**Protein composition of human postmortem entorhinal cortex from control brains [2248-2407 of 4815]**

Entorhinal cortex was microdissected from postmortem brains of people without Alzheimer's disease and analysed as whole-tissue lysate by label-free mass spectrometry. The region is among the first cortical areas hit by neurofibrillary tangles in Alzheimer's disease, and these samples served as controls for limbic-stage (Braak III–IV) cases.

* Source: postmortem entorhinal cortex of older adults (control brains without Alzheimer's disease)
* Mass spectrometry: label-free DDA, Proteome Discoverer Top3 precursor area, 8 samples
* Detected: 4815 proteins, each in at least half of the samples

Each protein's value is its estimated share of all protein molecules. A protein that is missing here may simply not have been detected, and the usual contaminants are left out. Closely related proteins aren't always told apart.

{"rank": 2248, "symbol": "CALB2", "name": "Calretinin", "amount (ppm)": 35}
{"rank": 2249, "symbol": "UBR3", "name": "E3 ubiquitin-protein ligase UBR3", "amount (ppm)": 35}
{"rank": 2250, "symbol": "CEP41", "name": "Centrosomal protein of 41 kDa", "amount (ppm)": 35}
{"rank": 2251, "symbol": "CARS2", "name": "Probable cysteine--tRNA ligase, mitochondrial", "amount (ppm)": 35}
{"rank": 2252, "symbol": "GOSR2", "name": "Golgi SNAP receptor complex member 2", "amount (ppm)": 35}
{"rank": 2253, "symbol": "ADCYAP1R1", "name": "Pituitary adenylate cyclase-activating polypeptide type I receptor", "amount (ppm)": 35}
{"rank": 2254, "symbol": "EXOC7", "name": "Exocyst complex component 7", "amount (ppm)": 35}
{"rank": 2255, "symbol": "SSB", "name": "Lupus La protein", "amount (ppm)": 35}
{"rank": 2256, "symbol": "PAK3", "name": "Serine/threonine-protein kinase PAK 3", "amount (ppm)": 35}
{"rank": 2257, "symbol": "BRINP1", "name": "BMP/retinoic acid-inducible neural-specific protein 1", "amount (ppm)": 35}
{"rank": 2258, "symbol": "KPNA1", "name": "Importin subunit alpha-5", "amount (ppm)": 35}
{"rank": 2259, "symbol": "ITGB2", "name": "Integrin beta-2", "amount (ppm)": 35}
{"rank": 2260, "symbol": "INPP1", "name": "Inositol polyphosphate 1-phosphatase", "amount (ppm)": 34}
{"rank": 2261, "symbol": "GMPS", "name": "GMP synthase [glutamine-hydrolyzing]", "amount (ppm)": 34}
{"rank": 2262, "symbol": "VPS33A", "name": "Vacuolar protein sorting-associated protein 33A", "amount (ppm)": 34}
{"rank": 2263, "symbol": "SF3B2", "name": "Splicing factor 3B subunit 2", "amount (ppm)": 34}
{"rank": 2264, "symbol": "LMBRD2", "name": "G-protein coupled receptor-associated protein LMBRD2", "amount (ppm)": 34}
{"rank": 2265, "symbol": "NOVA1", "name": "RNA-binding protein Nova-1", "amount (ppm)": 34}
{"rank": 2266, "symbol": "DIP2C", "name": "Disco-interacting protein 2 homolog C", "amount (ppm)": 34}
{"rank": 2267, "symbol": "PCYOX1L", "name": "Prenylcysteine oxidase 1-like", "amount (ppm)": 34}
{"rank": 2268, "symbol": "CLVS1", "name": "Clavesin-1", "amount (ppm)": 34}
{"rank": 2269, "symbol": "CAMK1", "name": "Calcium/calmodulin-dependent protein kinase type 1", "amount (ppm)": 34}
{"rank": 2270, "symbol": "TSNAX", "name": "Translin-associated protein X", "amount (ppm)": 34}
{"rank": 2271, "symbol": "ISOC2", "name": "Isochorismatase domain-containing protein 2", "amount (ppm)": 34}
{"rank": 2272, "symbol": "MYH11", "name": "Myosin-11", "amount (ppm)": 34}
{"rank": 2273, "symbol": "LCP1", "name": "Plastin-2", "amount (ppm)": 34}
{"rank": 2274, "symbol": "DHX30", "name": "ATP-dependent RNA helicase DHX30", "amount (ppm)": 34}
{"rank": 2275, "symbol": "MDP1", "name": "Magnesium-dependent phosphatase 1", "amount (ppm)": 34}
{"rank": 2276, "symbol": "TRAPPC9", "name": "Trafficking protein particle complex subunit 9", "amount (ppm)": 34}
{"rank": 2277, "symbol": "APBB1", "name": "Amyloid beta precursor protein binding family B member 1", "amount (ppm)": 34}
{"rank": 2278, "symbol": "CDK18", "name": "Cyclin-dependent kinase 18", "amount (ppm)": 34}
{"rank": 2279, "symbol": "GOPC", "name": "Golgi-associated PDZ and coiled-coil motif-containing protein", "amount (ppm)": 33}
{"rank": 2280, "symbol": "BCAT1", "name": "Branched-chain-amino-acid aminotransferase, cytosolic", "amount (ppm)": 33}
{"rank": 2281, "symbol": "TCERG1", "name": "Transcription elongation regulator 1", "amount (ppm)": 33}
{"rank": 2282, "symbol": "RDH13", "name": "Retinol dehydrogenase 13", "amount (ppm)": 33}
{"rank": 2283, "symbol": "CDV3", "name": "Protein CDV3 homolog", "amount (ppm)": 33}
{"rank": 2284, "symbol": "ABCD3", "name": "ATP-binding cassette sub-family D member 3", "amount (ppm)": 33}
{"rank": 2285, "symbol": "CCDC88A", "name": "Girdin", "amount (ppm)": 33}
{"rank": 2286, "symbol": "PPM1B", "name": "Protein phosphatase 1B", "amount (ppm)": 33}
{"rank": 2287, "symbol": "EXOC5", "name": "Exocyst complex component 5", "amount (ppm)": 33}
{"rank": 2288, "symbol": "TIMM13", "name": "Mitochondrial import inner membrane translocase subunit Tim13", "amount (ppm)": 33}
{"rank": 2289, "symbol": "VTA1", "name": "Vacuolar protein sorting-associated protein VTA1 homolog", "amount (ppm)": 33}
{"rank": 2290, "symbol": "SERPINB1", "name": "Leukocyte elastase inhibitor", "amount (ppm)": 33}
{"rank": 2291, "symbol": "MVD", "name": "Diphosphomevalonate decarboxylase", "amount (ppm)": 33}
{"rank": 2292, "symbol": "PPFIA1", "name": "Liprin-alpha-1", "amount (ppm)": 33}
{"rank": 2293, "symbol": "RPS29", "name": "Small ribosomal subunit protein uS14", "amount (ppm)": 33}
{"rank": 2294, "symbol": "AKT3", "name": "RAC-gamma serine/threonine-protein kinase", "amount (ppm)": 33}
{"rank": 2295, "symbol": "AGPAT4", "name": "1-acyl-sn-glycerol-3-phosphate acyltransferase delta", "amount (ppm)": 33}
{"rank": 2296, "symbol": "SNX9", "name": "Sorting nexin-9", "amount (ppm)": 33}
{"rank": 2297, "symbol": "DOCK9", "name": "Dedicator of cytokinesis protein 9", "amount (ppm)": 33}
{"rank": 2298, "symbol": "TCOF1", "name": "Treacle protein", "amount (ppm)": 33}
{"rank": 2299, "symbol": "BAIAP3", "name": "BAI1-associated protein 3", "amount (ppm)": 33}
{"rank": 2300, "symbol": "CFL2", "name": "Cofilin-2", "amount (ppm)": 33}
{"rank": 2301, "symbol": "PTK2", "name": "Focal adhesion kinase 1", "amount (ppm)": 33}
{"rank": 2302, "symbol": "REPS1", "name": "RalBP1-associated Eps domain-containing protein 1", "amount (ppm)": 33}
{"rank": 2303, "symbol": "CLUH", "name": "Clustered mitochondria protein homolog", "amount (ppm)": 33}
{"rank": 2304, "symbol": "RASAL2", "name": "Ras GTPase-activating protein nGAP", "amount (ppm)": 33}
{"rank": 2305, "symbol": "TCF25", "name": "Ribosome quality control complex subunit TCF25", "amount (ppm)": 33}
{"rank": 2306, "symbol": "SGTA", "name": "Small glutamine-rich tetratricopeptide repeat-containing protein alpha", "amount (ppm)": 33}
{"rank": 2307, "symbol": "RPS2", "name": "Small ribosomal subunit protein uS5", "amount (ppm)": 33}
{"rank": 2308, "symbol": "ATAT1", "name": "Alpha-tubulin N-acetyltransferase 1", "amount (ppm)": 33}
{"rank": 2309, "symbol": "QPRT", "name": "Nicotinate-nucleotide pyrophosphorylase [carboxylating]", "amount (ppm)": 33}
{"rank": 2310, "symbol": "FNTA", "name": "Protein farnesyltransferase/geranylgeranyltransferase type-1 subunit alpha", "amount (ppm)": 33}
{"rank": 2311, "symbol": "NT5C2", "name": "Cytosolic purine 5'-nucleotidase", "amount (ppm)": 33}
{"rank": 2312, "symbol": "GATD1", "name": "Glutamine amidotransferase-like class 1 domain-containing protein 1", "amount (ppm)": 33}
{"rank": 2313, "symbol": "GRK6", "name": "G protein-coupled receptor kinase 6", "amount (ppm)": 32}
{"rank": 2314, "symbol": "SMC3", "name": "Structural maintenance of chromosomes protein 3", "amount (ppm)": 32}
{"rank": 2315, "symbol": "SYT7", "name": "Synaptotagmin-7", "amount (ppm)": 32}
{"rank": 2316, "symbol": "PTPRF", "name": "Receptor-type tyrosine-protein phosphatase F", "amount (ppm)": 32}
{"rank": 2317, "symbol": "TMEM11", "name": "Transmembrane protein 11, mitochondrial", "amount (ppm)": 32}
{"rank": 2318, "symbol": "MMAB", "name": "Corrinoid adenosyltransferase MMAB", "amount (ppm)": 32}
{"rank": 2319, "symbol": "RALY", "name": "RNA-binding protein Raly", "amount (ppm)": 32}
{"rank": 2320, "symbol": "PTPRT", "name": "Receptor-type tyrosine-protein phosphatase T", "amount (ppm)": 32}
{"rank": 2321, "symbol": "PLXNB2", "name": "Plexin-B2", "amount (ppm)": 32}
{"rank": 2322, "symbol": "TMEM245", "name": "Transmembrane protein 245", "amount (ppm)": 32}
{"rank": 2323, "symbol": "NRAS", "name": "GTPase NRas", "amount (ppm)": 32}
{"rank": 2324, "symbol": "TM7SF2", "name": "Delta(14)-sterol reductase TM7SF2", "amount (ppm)": 32}
{"rank": 2325, "symbol": "MLEC", "name": "Malectin", "amount (ppm)": 32}
{"rank": 2326, "symbol": "PIK3R4", "name": "Phosphoinositide 3-kinase regulatory subunit 4", "amount (ppm)": 32}
{"rank": 2327, "symbol": "GYS1", "name": "Glycogen [starch] synthase, muscle", "amount (ppm)": 32}
{"rank": 2328, "symbol": "GMPR2", "name": "GMP reductase 2", "amount (ppm)": 32}
{"rank": 2329, "symbol": "MOB2", "name": "MOB kinase activator 2", "amount (ppm)": 32}
{"rank": 2330, "symbol": "SORL1", "name": "Sortilin-related receptor", "amount (ppm)": 32}
{"rank": 2331, "symbol": "DDI2", "name": "Protein DDI1 homolog 2", "amount (ppm)": 32}
{"rank": 2332, "symbol": "LRRC8A", "name": "Volume-regulated anion channel subunit LRRC8A", "amount (ppm)": 32}
{"rank": 2333, "symbol": "NIF3L1", "name": "NIF3-like protein 1", "amount (ppm)": 32}
{"rank": 2334, "symbol": "GHDC", "name": "GH3 domain-containing protein", "amount (ppm)": 32}
{"rank": 2335, "symbol": "SERINC1", "name": "Serine incorporator 1", "amount (ppm)": 32}
{"rank": 2336, "symbol": "SMC1A", "name": "Structural maintenance of chromosomes protein 1A", "amount (ppm)": 32}
{"rank": 2337, "symbol": "DIAPH1", "name": "Protein diaphanous homolog 1", "amount (ppm)": 32}
{"rank": 2338, "symbol": "SYT11", "name": "Synaptotagmin-11", "amount (ppm)": 32}
{"rank": 2339, "symbol": "PLAA", "name": "Phospholipase A-2-activating protein", "amount (ppm)": 32}
{"rank": 2340, "symbol": "SHANK1", "name": "SH3 and multiple ankyrin repeat domains protein 1", "amount (ppm)": 32}
{"rank": 2341, "symbol": "FUBP3", "name": "Far upstream element-binding protein 3", "amount (ppm)": 32}
{"rank": 2342, "symbol": "WDFY1", "name": "WD repeat and FYVE domain-containing protein 1", "amount (ppm)": 31}
{"rank": 2343, "symbol": "TESC", "name": "Calcineurin B homologous protein 3", "amount (ppm)": 31}
{"rank": 2344, "symbol": "GFM1", "name": "Elongation factor G, mitochondrial", "amount (ppm)": 31}
{"rank": 2345, "symbol": "TRAPPC14", "name": "Trafficking protein particle complex subunit 14", "amount (ppm)": 31}
{"rank": 2346, "symbol": "ARFIP2", "name": "Arfaptin-2", "amount (ppm)": 31}
{"rank": 2347, "symbol": "STX6", "name": "Syntaxin-6", "amount (ppm)": 31}
{"rank": 2348, "symbol": "CERS1", "name": "Ceramide synthase 1", "amount (ppm)": 31}
{"rank": 2349, "symbol": "RNF123", "name": "E3 ubiquitin-protein ligase RNF123", "amount (ppm)": 31}
{"rank": 2350, "symbol": "PHLDB1", "name": "Pleckstrin homology-like domain family B member 1", "amount (ppm)": 31}
{"rank": 2351, "symbol": "PLPPR4", "name": "Phospholipid phosphatase-related protein type 4", "amount (ppm)": 31}
{"rank": 2352, "symbol": "PHYHD1", "name": "Phytanoyl-CoA dioxygenase domain-containing protein 1", "amount (ppm)": 31}
{"rank": 2353, "symbol": "TERF2IP", "name": "Telomeric repeat-binding factor 2-interacting protein 1", "amount (ppm)": 31}
{"rank": 2354, "symbol": "LGALS3BP", "name": "Galectin-3-binding protein", "amount (ppm)": 31}
{"rank": 2355, "symbol": "RIN1", "name": "Ras and Rab interactor 1", "amount (ppm)": 31}
{"rank": 2356, "symbol": "MAN2C1", "name": "Alpha-mannosidase 2C1", "amount (ppm)": 31}
{"rank": 2357, "symbol": "HSD17B8", "name": "(3R)-3-hydroxyacyl-CoA dehydrogenase", "amount (ppm)": 31}
{"rank": 2358, "symbol": "AGPAT3", "name": "1-acyl-sn-glycerol-3-phosphate acyltransferase gamma", "amount (ppm)": 31}
{"rank": 2359, "symbol": "PABPC4", "name": "Polyadenylate-binding protein 4", "amount (ppm)": 31}
{"rank": 2360, "symbol": "RPL23A", "name": "Large ribosomal subunit protein uL23", "amount (ppm)": 31}
{"rank": 2361, "symbol": "EIF4E", "name": "Eukaryotic translation initiation factor 4E", "amount (ppm)": 31}
{"rank": 2362, "symbol": "SWAP70", "name": "Switch-associated protein 70", "amount (ppm)": 31}
{"rank": 2363, "symbol": "SLC25A24", "name": "Mitochondrial adenyl nucleotide antiporter SLC25A24", "amount (ppm)": 31}
{"rank": 2364, "symbol": "LRRC4B", "name": "Leucine-rich repeat-containing protein 4B", "amount (ppm)": 31}
{"rank": 2365, "symbol": "ABCF1", "name": "ATP-binding cassette sub-family F member 1", "amount (ppm)": 31}
{"rank": 2366, "symbol": "ISYNA1", "name": "Inositol-3-phosphate synthase 1", "amount (ppm)": 31}
{"rank": 2367, "symbol": "AKAP5", "name": "A-kinase anchor protein 5", "amount (ppm)": 31}
{"rank": 2368, "symbol": "BAG3", "name": "BAG family molecular chaperone regulator 3", "amount (ppm)": 31}
{"rank": 2369, "symbol": "BUB3", "name": "Mitotic checkpoint protein BUB3", "amount (ppm)": 31}
{"rank": 2370, "symbol": "NT5C", "name": "5'(3')-deoxyribonucleotidase, cytosolic type", "amount (ppm)": 30}
{"rank": 2371, "symbol": "POLB", "name": "DNA polymerase beta", "amount (ppm)": 30}
{"rank": 2372, "symbol": "PITPNC1", "name": "Cytoplasmic phosphatidylinositol transfer protein 1", "amount (ppm)": 30}
{"rank": 2373, "symbol": "NBAS", "name": "NBAS subunit of NRZ tethering complex", "amount (ppm)": 30}
{"rank": 2374, "symbol": "MON2", "name": "Protein MON2 homolog", "amount (ppm)": 30}
{"rank": 2375, "symbol": "AGA", "name": "N(4)-(beta-N-acetylglucosaminyl)-L-asparaginase", "amount (ppm)": 30}
{"rank": 2376, "symbol": "GNPDA1", "name": "Glucosamine-6-phosphate deaminase 1", "amount (ppm)": 30}
{"rank": 2377, "symbol": "NAPEPLD", "name": "N-acyl-phosphatidylethanolamine-hydrolyzing phospholipase D", "amount (ppm)": 30}
{"rank": 2378, "symbol": "PDK2", "name": "[Pyruvate dehydrogenase (acetyl-transferring)] kinase isozyme 2, mitochondrial", "amount (ppm)": 30}
{"rank": 2379, "symbol": "PTDSS1", "name": "Phosphatidylserine synthase 1", "amount (ppm)": 30}
{"rank": 2380, "symbol": "M6PR", "name": "Cation-dependent mannose-6-phosphate receptor", "amount (ppm)": 30}
{"rank": 2381, "symbol": "STRN4", "name": "Striatin-4", "amount (ppm)": 30}
{"rank": 2382, "symbol": "UBA6", "name": "Ubiquitin-like modifier-activating enzyme 6", "amount (ppm)": 30}
{"rank": 2383, "symbol": "SEPTIN10", "name": "Septin-10", "amount (ppm)": 30}
{"rank": 2384, "symbol": "DHCR7", "name": "7-dehydrocholesterol reductase", "amount (ppm)": 30}
{"rank": 2385, "symbol": "HERC4", "name": "Probable E3 ubiquitin-protein ligase HERC4", "amount (ppm)": 30}
{"rank": 2386, "symbol": "GIGYF2", "name": "GRB10-interacting GYF protein 2", "amount (ppm)": 30}
{"rank": 2387, "symbol": "ILDR2", "name": "Immunoglobulin-like domain-containing receptor 2", "amount (ppm)": 30}
{"rank": 2388, "symbol": "BMPR2", "name": "Bone morphogenetic protein receptor type-2", "amount (ppm)": 30}
{"rank": 2389, "symbol": "EMC7", "name": "Endoplasmic reticulum membrane protein complex subunit 7", "amount (ppm)": 30}
{"rank": 2390, "symbol": "SAP18", "name": "Histone deacetylase complex subunit SAP18", "amount (ppm)": 30}
{"rank": 2391, "symbol": "UBA5", "name": "Ubiquitin-like modifier-activating enzyme 5", "amount (ppm)": 29}
{"rank": 2392, "symbol": "UBQLN1", "name": "Ubiquilin-1", "amount (ppm)": 29}
{"rank": 2393, "symbol": "LUZP1", "name": "Leucine zipper protein 1", "amount (ppm)": 29}
{"rank": 2394, "symbol": "TMX3", "name": "Protein disulfide-isomerase TMX3", "amount (ppm)": 29}
{"rank": 2395, "symbol": "EFTUD2", "name": "116 kDa U5 small nuclear ribonucleoprotein component", "amount (ppm)": 29}
{"rank": 2396, "symbol": "VAC14", "name": "Protein VAC14 homolog", "amount (ppm)": 29}
{"rank": 2397, "symbol": "VIPAS39", "name": "Spermatogenesis-defective protein 39 homolog", "amount (ppm)": 29}
{"rank": 2398, "symbol": "CYBRD1", "name": "Plasma membrane ascorbate-dependent reductase CYBRD1", "amount (ppm)": 29}
{"rank": 2399, "symbol": "CRTC1", "name": "CREB-regulated transcription coactivator 1", "amount (ppm)": 29}
{"rank": 2400, "symbol": "MRPL27", "name": "Large ribosomal subunit protein bL27m", "amount (ppm)": 29}
{"rank": 2401, "symbol": "NUMB", "name": "Protein numb homolog", "amount (ppm)": 29}
{"rank": 2402, "symbol": "RALBP1", "name": "RalA-binding protein 1", "amount (ppm)": 29}
{"rank": 2403, "symbol": "RNF170", "name": "E3 ubiquitin-protein ligase RNF170", "amount (ppm)": 29}
{"rank": 2404, "symbol": "TPD52", "name": "Tumor protein D52", "amount (ppm)": 29}
{"rank": 2405, "symbol": "TMEM35A", "name": "Novel acetylcholine receptor chaperone", "amount (ppm)": 29}
{"rank": 2406, "symbol": "PRPF6", "name": "Pre-mRNA-processing factor 6", "amount (ppm)": 29}
{"rank": 2407, "symbol": "DDRGK1", "name": "DDRGK domain-containing protein 1", "amount (ppm)": 29}